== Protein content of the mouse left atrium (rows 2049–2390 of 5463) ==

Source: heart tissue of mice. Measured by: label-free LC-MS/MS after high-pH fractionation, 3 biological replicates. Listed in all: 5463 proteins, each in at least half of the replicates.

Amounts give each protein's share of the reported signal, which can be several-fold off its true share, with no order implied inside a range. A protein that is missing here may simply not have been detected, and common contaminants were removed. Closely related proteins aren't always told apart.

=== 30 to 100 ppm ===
Actl6a (Actin-like protein 6A); Agrn (agrin); Agt (angiotensinogen (serpin peptidase inhibitor, clade A, member 8)); Akap9 (A kinase (PRKA) anchor protein (yotiao) 9); Akr1e2 (1,5-anhydro-D-fructose reductase); Akt2 (RAC-beta serine/threonine-protein kinase); Alyref (THO complex subunit 4); Aoc3 (Amine oxidase [copper-containing] 3); Arf6 (ADP-ribosylation factor 6); Arfgef1 (Brefeldin A-inhibited guanine nucleotide-exchange protein 1); Atp6v1c1 (V-type proton ATPase subunit C 1); C1qbp (complement component 1, q subcomponent binding protein); Ccdc51 (Mitochondrial potassium channel); Cd2ap (CD2-associated protein); Cdh5 (Cadherin-5); Cfp (Properdin); Chchd7 (Coiled-coil-helix-coiled-coil-helix domain-containing protein 7); Chp1 (Calcineurin B homologous protein 1); Col1a1 (Collagen alpha-1(I) chain).
Cops8 (COP9 signalosome complex subunit 8); Cotl1 (Coactosin-like protein); Cpne3 (Copine-3); Creld1 (Protein disulfide isomerase Creld1); Crlf3 (Cytokine receptor-like factor 3); Ctps1 (CTP synthase 1); Ctsz (Cathepsin Z); Cyfip1 (Cytoplasmic FMR1-interacting protein 1); Dars2 (Aspartate--tRNA ligase, mitochondrial); Dennd4c (DENN domain-containing protein 4C); Dtymk (Thymidylate kinase); Ears2 (Nondiscriminating glutamyl-tRNA synthetase EARS2, mitochondrial); Ece1 (Endothelin-converting enzyme 1); Ecsit (ECSIT homolog (Drosophila)); Eif3k (Eukaryotic translation initiation factor 3 subunit K); Emc2 (ER membrane protein complex subunit 2); ENSMUSG00000031938 (Ester hydrolase C11orf54 homolog); Epha4 (Ephrin type-A receptor 4); Erp29 (Endoplasmic reticulum resident protein 29).
F13b (Coagulation factor XIII B chain); Faf1 (FAS-associated factor 1); Fam114a2 (Protein FAM114A2); Fam98a (Protein FAM98A); Fbxo40 (F-box only protein 40); Fdx1 (Adrenodoxin, mitochondrial); Filip1 (Filamin-A-interacting protein 1); Fkbp2 (Peptidyl-prolyl cis-trans isomerase FKBP2); Fkbp7 (Peptidyl-prolyl cis-trans isomerase FKBP7); Fto (Alpha-ketoglutarate-dependent dioxygenase FTO); Galk2 (galactokinase 2); Gm20498 (predicted gene 20498); Gnpda1 (Glucosamine-6-phosphate deaminase 1); Gpc4 (Glypican-4); Gpm6a (Neuronal membrane glycoprotein M6-a); Gpx7 (Glutathione peroxidase 7); Gtpbp6 (GTP binding protein 6 (putative)); Herc4 (Probable E3 ubiquitin-protein ligase HERC4); Hmgn2 (Non-histone chromosomal protein HMG-17).
Hnrnpdl (heterogeneous nuclear ribonucleoprotein D-like); Hnrnpll (heterogeneous nuclear ribonucleoprotein L-like); Hs1bp3 (HCLS1-binding protein 3); Hspa12a (Heat shock 70 kDa protein 12A); Hypk (huntingtin interacting protein K); Ifi211 (Interferon-activable protein 211); Igfbp7 (insulin-like growth factor binding protein 7); Iigp1 (Interferon-inducible GTPase 1); Inpp1 (Inositol polyphosphate 1-phosphatase); Irgm1 (Immunity-related GTPase family M protein 1); Itga1 (Integrin alpha-1); Jpt1 (Jupiter microtubule associated homolog 1); Kif13a (kinesin family member 13A); Kif1c (Kinesin-like protein KIF1C); Lactb2 (Endoribonuclease LACTB2); Lamp1 (Lysosome-associated membrane glycoprotein 1); Lnpk (Endoplasmic reticulum junction formation protein lunapark); Lpin1 (lipin 1); Luc7l2 (Putative RNA-binding protein Luc7-like 2).
Map1b (Microtubule-associated protein 1B); Map2k2 (Dual specificity mitogen-activated protein kinase kinase 2); Map2k3 (Dual specificity mitogen-activated protein kinase kinase 3); Mapt (Microtubule-associated protein tau); Mbl1 (mannose-binding lectin (protein A) 1); Mcat (Malonyl-CoA-acyl carrier protein transacylase, mitochondrial); Mmrn2 (Multimerin-2); Mrpl10 (Large ribosomal subunit protein uL10m); Mrpl16 (Large ribosomal subunit protein uL16m); Mrpl24 (Large ribosomal subunit protein uL24m); Mrpl44 (Large ribosomal subunit protein mL44); Mrpl47 (Large ribosomal subunit protein uL29m); Mta2 (Metastasis-associated protein MTA2); Mtch1 (Mitochondrial carrier homolog 1); Mterf2 (Transcription termination factor 2, mitochondrial); Mtx1 (metaxin 1); Myo18b (myosin XVIIIb); Nfia (Nuclear factor 1 A-type); Niban2 (Protein Niban 2).
Nln (Neurolysin, mitochondrial); Nlrx1 (NLR family member X1); Nme1 (Nucleoside diphosphate kinase A); Nqo1 (NAD(P)H dehydrogenase [quinone] 1); Nt5c (5'(3')-deoxyribonucleotidase, cytosolic type); Nub1 (NEDD8 ultimate buster 1); Nudt3 (Diphosphoinositol polyphosphate phosphohydrolase 1); Pdk3 ([Pyruvate dehydrogenase (acetyl-transferring)] kinase isozyme 3, mitochondrial); Pfn2 (Profilin-2); Pgam5 (Serine/threonine-protein phosphatase PGAM5, mitochondrial); Phkb (Phosphorylase b kinase regulatory subunit beta); Phyh (Phytanoyl-CoA dioxygenase, peroxisomal); Pip4k2c (Phosphatidylinositol 5-phosphate 4-kinase type-2 gamma); Podn (Podocan); Ppox (Protoporphyrinogen oxidase); Ppp1r12c (Protein phosphatase 1 regulatory subunit 12C); Ppt1 (Palmitoyl-protein thioesterase 1); Prkg1 (cGMP-dependent protein kinase 1); Prpf6 (Pre-mRNA-processing factor 6).
Prpf8 (Pre-mRNA-processing-splicing factor 8); Ptgs1 (Prostaglandin G/H synthase 1); Ptpn13 (protein tyrosine phosphatase, non-receptor type 13); Ptprm (protein tyrosine phosphatase, receptor type, M); Qrsl1 (Glutamyl-tRNA(Gln) amidotransferase subunit A, mitochondrial); Rab35 (Ras-related protein Rab-35); Rab5c (RAB5C, member RAS oncogene family); Rap1gds1 (Rap1 GTPase-GDP dissociation stimulator 1); Rars2 (Probable arginine--tRNA ligase, mitochondrial); Rasip1 (Ras-interacting protein 1); Rbm14 (RNA-binding protein 14); Rhoc (Rho-related GTP-binding protein RhoC); Romo1 (Reactive oxygen species modulator 1); Rpl37 (Large ribosomal subunit protein eL37); Rpl38 (Large ribosomal subunit protein eL38); Rrad (Ras-related associated with diabetes); Sdf2l1 (Stromal cell-derived factor 2-like protein 1); Serhl (Serine hydrolase-like protein); Serpinb9 (serine (or cysteine) peptidase inhibitor, clade B, member 9).
Serpinf1 (Pigment epithelium-derived factor); Sf3a1 (Splicing factor 3A subunit 1); Sf3b1 (splicing factor 3b, subunit 1); Slc25a42 (Mitochondrial coenzyme A transporter SLC25A42); Slc25a46 (Mitochondrial outer membrane protein SLC25A46); Slc30a9 (Proton-coupled zinc antiporter SLC30A9, mitochondrial); Smarcc2 (SWI/SNF complex subunit SMARCC2); Smc1a (Structural maintenance of chromosomes protein 1A); Smpd4 (Sphingomyelin phosphodiesterase 4); Smtn (Smoothelin); Snrnp70 (U1 small nuclear ribonucleoprotein 70 kDa); Snrpb/Snrpn (Small nuclear ribonucleoprotein-associated protein B); Sparc (SPARC); Spcs2 (Signal peptidase complex subunit 2); Spryd7 (SPRY domain-containing protein 7); Sra1 (steroid receptor RNA activator 1); Srrm2 (Serine/arginine repetitive matrix protein 2); Srsf2 (Serine/arginine-rich splicing factor 2); Synpo (Synaptopodin).
Szrd1 (SUZ RNA-binding domain-containing); Tbc1d1 (TBC1 domain family member 1); Tbc1d15 (TBC1 domain family member 15); Thrap3 (Thyroid hormone receptor-associated protein 3); Tigar (Fructose-2,6-bisphosphatase TIGAR); Tm9sf2 (Transmembrane 9 superfamily member 2); Tmem126a (Transmembrane protein 126A); Tomm5 (Mitochondrial import receptor subunit TOM5 homolog); Trabd (TraB domain-containing protein); Trmt5 (tRNA (guanine(37)-N(1))-methyltransferase); Ttll12 (Tubulin--tyrosine ligase-like protein 12); Uba5 (Ubiquitin-like modifier-activating enzyme 5); Uba6 (Ubiquitin-like modifier-activating enzyme 6); Ubac1 (Ubiquitin-associated domain-containing protein 1); Ubr2 (E3 ubiquitin-protein ligase UBR2); Ufc1 (Ubiquitin-fold modifier-conjugating enzyme 1); Uqcc2 (Ubiquinol-cytochrome c reductase complex assembly factor 2); Vasp (Vasodilator-stimulated phosphoprotein); Vbp1 (Prefoldin subunit 3).
Vps33b (Vacuolar protein sorting-associated protein 33B); Vps45 (Vacuolar protein sorting-associated protein 45); Yars2 (Tyrosine--tRNA ligase, mitochondrial); Zc3hav1 (Zinc finger CCCH-type antiviral protein 1); Zmpste24 (CAAX prenyl protease 1 homolog).

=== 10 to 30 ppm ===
Abcd3 (ATP-binding cassette sub-family D member 3); Abi3bp (ABI gene family, member 3 (NESH) binding protein); Ablim1 (actin-binding LIM protein 1); Acaca (Acetyl-CoA carboxylase 1); Adck1 (AarF domain-containing protein kinase 1); Add2 (Beta-adducin); Agpat5 (1-acyl-sn-glycerol-3-phosphate acyltransferase epsilon); Aip (AH receptor-interacting protein); Apex1 (DNA repair nuclease/redox regulator APEX1); Apom (Apolipoprotein M); Arf5 (ADP-ribosylation factor 5).
Arhgef1 (Rho guanine nucleotide exchange factor 1); Arhgef12 (Rho guanine nucleotide exchange factor (GEF) 12); Armc10 (Armadillo repeat-containing protein 10); Arpin (Arpin); Aspscr1 (Tether containing UBX domain for GLUT4); Atad5 (ATPase family AAA domain-containing protein 5); Atl3 (Atlastin-3); Atp1b3 (Sodium/potassium-transporting ATPase subunit beta-3); BC031181 (UPF0729 protein C18orf32 homolog); Birc6 (Dual E2 ubiquitin-conjugating enzyme/E3 ubiquitin-protein ligase BIRC6); Brox (BRO1 domain-containing protein BROX).
Ccar2 (Cell cycle and apoptosis regulator protein 2); Ccdc22 (Coiled-coil domain-containing protein 22); Cd93 (Complement component C1q receptor); Chd4 (Chromodomain-helicase-DNA-binding protein 4); Copz1 (Coatomer subunit zeta-1); Cox7a2l (cytochrome c oxidase subunit VIIa polypeptide 2-like); Cpn1 (Carboxypeptidase N catalytic chain); Cpq (Carboxypeptidase Q); Cr1l (Complement component receptor 1-like protein); Csnk1a1 (Casein kinase I isoform alpha); Ctbp2 (C-terminal-binding protein 2).
Cyp2d22 (cytochrome P450, family 2, subfamily d, polypeptide 22); Cyrib (CYFIP-related Rac1 interactor B); Czib (CXXC motif containing zinc binding protein); D2hgdh (D-2-hydroxyglutarate dehydrogenase, mitochondrial); Daam1 (Disheveled-associated activator of morphogenesis 1); Dcaf8 (DDB1- and CUL4-associated factor 8); Dcakd (Dephospho-CoA kinase domain-containing protein); Ddi2 (Protein DDI1 homolog 2); Ddx3x/D1Pas1 (ATP-dependent RNA helicase DDX3X); Dguok (Deoxyguanosine kinase, mitochondrial); Diaph1 (diaphanous homolog 1 (Drosophila)).
Dmtn (Dematin); Echdc2 (Enoyl-CoA hydratase domain-containing protein 2, mitochondrial); Edf1 (Endothelial differentiation-related factor 1); Eif6 (Eukaryotic translation initiation factor 6); Emd (Emerin); Enpep (Glutamyl aminopeptidase); Fah (Fumarylacetoacetase); Fam98b (Protein FAM98B); Fbxo22 (F-box only protein 22); Fcgrt (IgG receptor FcRn large subunit p51); Fn3k (Fructosamine-3-kinase).
Fn3krp (Ketosamine-3-kinase); Fsd2 (Fibronectin type III and SPRY domain-containing protein 2); Gclc (Glutamate--cysteine ligase catalytic subunit); Gm43302 (guanylate binding protein 6); Gmpr2 (GMP reductase 2); Gnb5 (Guanine nucleotide-binding protein subunit beta-5); Grb14 (Growth factor receptor-bound protein 14); Grsf1 (G-rich sequence factor 1); Guk1 (Guanylate kinase); Hint3 (Adenosine 5'-monophosphoramidase HINT3); Hmga1 (High mobility group protein HMG-I/HMG-Y).
Icam1 (Intercellular adhesion molecule 1); Itgav (Integrin alpha-V); Itgb1bp2 (Integrin beta-1-binding protein 2); Itgb4 (Integrin beta-4); Kank3 (KN motif and ankyrin repeat domain-containing protein 3); Kpna4 (karyopherin (importin) alpha 4); Lamtor1 (Ragulator complex protein LAMTOR1); Lgmn (Legumain); Man2b1 (Lysosomal alpha-mannosidase); Map1lc3a (Microtubule-associated protein 1 light chain 3 alpha); Mapk9 (Mitogen-activated protein kinase 9).
Mars2 (Methionine--tRNA ligase, mitochondrial); Metap1 (Methionine aminopeptidase 1); Mettl7a1 (methyltransferase like 7A1); Mfap4 (Microfibril-associated glycoprotein 4); Mgst1 (Microsomal glutathione S-transferase 1); Mical3 (microtubule associated monooxygenase, calponin and LIM domain containing 3); Mrpl19 (Large ribosomal subunit protein bL19m); Mrpl40 (Large ribosomal subunit protein mL40); Mrpl53 (Large ribosomal subunit protein mL53); Mrpl58 (Large ribosomal subunit protein mL62); Mrps17 (Small ribosomal subunit protein uS17m).
Mt3 (Metallothionein-3); Naa10 (N-alpha-acetyltransferase 10); Naalad2 (N-acetylated-alpha-linked acidic dipeptidase 2); Naprt (Nicotinate phosphoribosyltransferase); Ndrg1 (Protein NDRG1); Ndufaf5 (Arginine-hydroxylase NDUFAF5, mitochondrial); Nenf (Neudesin); Npc2 (NPC intracellular cholesterol transporter 2); Nufip2 (FMR1-interacting protein NUFIP2); Nup93 (Nuclear pore complex protein Nup93); Otud4 (OTU domain-containing protein 4).
Oxa1l (Mitochondrial inner membrane protein OXA1L); Parp1 (poly (ADP-ribose) polymerase family, member 1); Pfdn2 (Prefoldin subunit 2); Pfdn6 (Prefoldin subunit 6); Pfkfb2 (6-phosphofructo-2-kinase/fructose-2,6-biphosphatase 2); Pklr (pyruvate kinase liver and red blood cell); Pon1 (Serum paraoxonase/arylesterase 1); Pon3 (Serum paraoxonase/lactonase 3); Ppat (Amidophosphoribosyltransferase); Ppm1f (Protein phosphatase 1F); Ppp6r1 (Serine/threonine-protein phosphatase 6 regulatory subunit 1).
Prkd2 (Serine/threonine-protein kinase D2); Prpsap2 (Phosphoribosyl pyrophosphate synthase-associated protein 2); Prx (periaxin); Ptpn23 (Tyrosine-protein phosphatase non-receptor type 23); Puf60 (Poly(U)-binding-splicing factor PUF60); Pycard (Apoptosis-associated speck-like protein containing a CARD); Rab3gap1 (Rab3 GTPase-activating protein catalytic subunit); Rab8a (Ras-related protein Rab-8A); Ranbp3 (Ran-binding protein 3); Rap1a (Ras-related protein Rap-1A); Rap2c (Ras-related protein Rap-2c).
Rbbp4 (Histone-binding protein RBBP4); Rbx1 (E3 ubiquitin-protein ligase RBX1); Rcn2 (Reticulocalbin-2); Rcn3 (Reticulocalbin-3); Rhog (Rho-related GTP-binding protein RhoG); Rnf123 (E3 ubiquitin-protein ligase RNF123); Rps6ka5 (Ribosomal protein S6 kinase alpha-5); Safb (Scaffold attachment factor B1); Sart3 (Spliceosome associated factor 3, U4/U6 recycling protein); Scarb2 (Lysosome membrane protein 2); Sfxn3 (Sideroflexin-3).
Slc44a2 (Choline transporter-like protein 2); Snrpe (Small nuclear ribonucleoprotein E); Snrpf (Small nuclear ribonucleoprotein F); Steap3 (STEAP family member 3); Stub1 (E3 ubiquitin-protein ligase CHIP); Stx4 (Syntaxin-4); Syk (Tyrosine-protein kinase SYK); Taok3 (Serine/threonine-protein kinase TAO3); Tars2 (Threonine--tRNA ligase, mitochondrial); Tbc1d9b (TBC1 domain family member 9B); Tbrg4 (FAST kinase domain-containing protein 4).
Tcea1 (transcription elongation factor A (SII) 1); Tial1 (Nucleolysin TIAR); Timmdc1 (Complex I assembly factor TIMMDC1, mitochondrial); Tmem65 (Transmembrane protein 65); Tmx3 (Protein disulfide-isomerase TMX3); Tomm22 (Mitochondrial import receptor subunit TOM22 homolog); Tomm34 (Mitochondrial import receptor subunit TOM34); Tomm6 (Mitochondrial import receptor subunit TOM6 homolog); Top3b (DNA topoisomerase 3-beta-1); Uba7 (Ubiquitin-like modifier-activating enzyme 7); Ube2k (Ubiquitin-conjugating enzyme E2 K).
Ube2z (Ubiquitin-conjugating enzyme E2 Z); Uchl5 (Ubiquitin carboxyl-terminal hydrolase isozyme L5); Usp28 (Ubiquitin carboxyl-terminal hydrolase 28); Usp7 (ubiquitin specific peptidase 7); Vars2 (Valine--tRNA ligase, mitochondrial); Vcan (versican); Vldlr (Very low-density lipoprotein receptor); Vps13d (vacuolar protein sorting 13 D (yeast)); Vps25 (Vacuolar protein-sorting-associated protein 25); Vps26b (Vacuolar protein sorting-associated protein 26B); Vps4b (Vacuolar protein sorting-associated protein 4B).
Zzef1 (Zinc finger ZZ-type and EF-hand domain-containing protein 1).